Title: Staphylococcus aureus SAOUHSC_02155 – HTH gntR-type domain-containing protein

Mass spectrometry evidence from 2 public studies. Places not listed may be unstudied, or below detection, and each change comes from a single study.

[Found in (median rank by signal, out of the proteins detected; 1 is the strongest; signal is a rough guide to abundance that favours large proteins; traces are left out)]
- cultured cells	no. 1000 of 1600 (1 study)

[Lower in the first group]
- Staphylococcus aureus USA300 JE2 strains grown in Mueller-Hinton broth | monensin-resistant mutant 2 vs susceptible parent strain | 1.4-fold (n=2)
- Staphylococcus aureus USA300 JE2 strains grown in Mueller-Hinton broth | monensin-resistant mutant 3 vs susceptible parent strain | 1.5-fold (n=2)
- Staphylococcus aureus USA300 JE2 strains grown in Mueller-Hinton broth | monensin-resistant mutant 4 vs susceptible parent strain | 1.3-fold (n=2)
- Staphylococcus aureus NCTC 8325 cultures in stationary growth phase | 3.13 µM I16 vs DMSO, stationary phase | 4.6-fold (n=3)